== Schizosaccharomyces pombe rpl3002 (Large ribosomal subunit protein eL30B) ==

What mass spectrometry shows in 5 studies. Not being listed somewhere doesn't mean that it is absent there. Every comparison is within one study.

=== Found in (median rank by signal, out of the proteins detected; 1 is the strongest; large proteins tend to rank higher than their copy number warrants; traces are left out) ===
cultured cells; #1000 of 2400 (3 studies, 690 to 1200)

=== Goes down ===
phosphate-free medium for 4 h vs before starvation [Schizosaccharomyces pombe whole-cell lysates]: 2.6×
phosphate-free medium for 8 h vs before starvation [Schizosaccharomyces pombe whole-cell lysates]: 5.8×
phosphate-free medium for 12 h vs before starvation [Schizosaccharomyces pombe whole-cell lysates]: 6×
phosphate-free medium for 24 h vs before starvation [Schizosaccharomyces pombe whole-cell lysates]: 7.1×

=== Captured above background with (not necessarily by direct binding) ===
Hap2-GFP pull-down vs untagged control [anti-GFP pull-downs from fission yeast cells]: 2.3× (n=3)